== Metabolites of mouse KP lung cancer tumour-derived cells 24 h after medium change (HILIC positive mode) ==

Cell lines were derived from lung tumours of KP mice, a widely used conditional model of non-small-cell lung cancer driven by oncogenic Kras and loss of p53. These cells carry wild-type DNA polymerase gamma, the enzyme that copies mitochondrial DNA. Cells were grown for 24 h after a medium change, washed and extracted in cold methanol–acetonitrile–water. Small polar metabolites were then measured by hydrophilic-interaction LC-MS in positive ion mode.

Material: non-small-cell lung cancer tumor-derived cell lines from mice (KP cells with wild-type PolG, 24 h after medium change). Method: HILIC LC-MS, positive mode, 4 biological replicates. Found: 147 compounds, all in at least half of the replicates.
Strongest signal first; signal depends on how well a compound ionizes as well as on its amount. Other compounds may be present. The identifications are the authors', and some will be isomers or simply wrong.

rank,name
1,Phosphocholine
2,Proline
3,Glutamic acid
4,Betaine
5,Taurine
6,Arginine
7,Glutathione
8,Glutamine
9,CAR 2:0
10,Creatine phosphate
11,Choline
12,Carnitine
13,GABA
14,Creatinine
15,Isoleucine
16,Asparagine
17,beta-Alanine
18,Creatine
19,ATP
20,Leucine
21,Pyridoxine
22,NAD+
23,Deoxycarnitine
24,Phenylalanine
25,Histidine
26,Methionine
27,5-Aminolevulinic acid
28,Tyrosine
29,UDP-N-acetylgalactosamine
30,S-Adenosylmethionine
31,Adenine
32,Serine
33,N-Acetylputrescine
34,Nicotinamide
35,Aspartic acid
36,5'-Methylthioadenosine
37,Pantothenic acid
38,Thiamine
39,Alanine
40,CTP
41,Threonine
42,Guanidoacetic acid
43,Hypotaurine
44,Ophthalmic acid
45,UTP
46,Tryptophan
47,3-Methylhistidine
48,4-Guanidinobutanoic acid
49,Citrulline
50,Pyridoxal
51,Lysine
52,Methylnicotinamide
53,Urocanic acid
54,NADPH
55,Ornithine
56,Glucose 6-phosphate
57,2-Aminoadipic acid
58,GTP
59,Phenylacetaldehyde
60,AMP
61,2-Aminoisobutyric acid
62,Adenosine
63,Pipecolic acid
64,Glycerol 3-phosphate
65,"N6,N6,N6-Trimethyllysine"
66,UDP
67,4-Acetamidobutanoic acid
68,Cytosine
69,Cystine
70,O-Phosphoserine
71,Guanosine
72,Glyceraldehyde 3-phosphate
73,CMP
74,GDP
75,UDP-Glucose
76,Imidazoleacetic acid
77,N-Acetylmethionine
78,Phenylethanolamine
79,GDP-mannose
80,Acetoin
81,N-Acetylneuraminic acid
82,NADP+
83,Homocystine
84,Acetyl-CoA
85,Butyric acid
86,Retinal
87,CAR 16:0
88,Trigonelline
89,Phosphoethanolamine
90,dAMP
91,dGDP
92,3-Phosphoglyceric acid
93,Cystathionine
94,MHPG
95,S-Adenosylhomocysteine
96,Deoxycytidine
97,CDP-choline
98,Phosphoenolpyruvic acid
99,Hypoxanthine
100,CDP
101,UMP
102,Kynurenine
103,Thiamine pyrophosphate
104,IMP
105,GMP
106,ITP
107,N-Acetylproline
108,2-Hydroxypyridine
109,Biotin
110,3-Methyl-2-oxovaleric acid
111,NMN
112,Acetylcholine
113,Guanine
114,N-Acetylserotonin
115,Ribulose 5-phosphate
116,FAD
117,2'-Deoxyadenosine
118,Anthranilic acid
119,CAR 12:0
120,dATP
121,Pyroglutamic acid
122,Coenzyme A
123,CDP-ethanolamine
124,Ribose 5-phosphate
125,NADH
126,4-Quinolinecarboxylic acid
127,5'-Deoxyadenosine
128,2-Aminophenol
129,3-Methyladenine
130,N-Acetylgalactosamine
131,Riboflavin
132,Homocysteic acid
133,Hippuric acid
134,N-Acetylserine
135,Cytidine
136,N-Acetylglutamic acid
137,N-Acetylglycine
138,N-Acetyllysine
139,Cysteinesulfinic acid
140,Folic acid
141,Pyridoxal 5'-phosphate
142,Oxaloacetic acid
143,5-Hydroxylysine
144,CAR 5:0;O2
145,Dihydroxyacetone phosphate
146,2-Aminoethylphosphonic acid
147,ADP-ribose

Phosphocholine, the precursor used to make phosphatidylcholine membranes, heads the list, followed by proline and glutamate. The osmolytes betaine and taurine, glutathione, and the creatine phosphate energy buffer also rank high. Ion counts depend on how readily each compound ionizes, so ranks across different compounds are only approximate.